== Arabidopsis thaliana Cyclase-like protein 2 (CYCLASE2) ==

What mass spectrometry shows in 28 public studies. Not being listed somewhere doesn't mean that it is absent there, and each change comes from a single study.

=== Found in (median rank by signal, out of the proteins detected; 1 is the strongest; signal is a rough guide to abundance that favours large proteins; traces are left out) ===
- seed	rank 1300 of 7800 (1 study)
- leaf epidermis (Arabidopsis thaliana with Fusarium graminearum)	rank 910 of 3600 (1 study)
- leaf epidermis	rank 970 of 3700 (1 study)
- mature pollen	rank 1400 of 3700 (1 study)
- dry seed	rank 1400 of 2800 (1 study)
- cultured cells	rank 1900 of 5100 (2 studies, 1800 to 1900)
- root	rank 2200 of 6600 (5 studies, 2000 to 4000)
- leaf	rank 1600 of 3200 (5 studies, 1300 to 2000)
- seedling	rank 2100 of 5400 (8 studies, middle half 1900 to 2200)
- whole plant	rank 2200 of 4900 (3 studies, 2100 to 2400)
- cell suspension culture	rank 3000 of 4800 (1 study)

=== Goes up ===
- 150 mM NaCl for 2 days vs untreated, in Col-0 [seedlings of Arabidopsis thaliana Col-0]: 1.5-fold (n=3)
- nitrogen starvation vs control with nitrogen, in atg5 knockout [Arabidopsis thaliana plants]: 1.5-fold (n=4)
- nitrogen starvation vs control with nitrogen, in atg7 knockout [Arabidopsis thaliana plants]: 1.6-fold (n=4)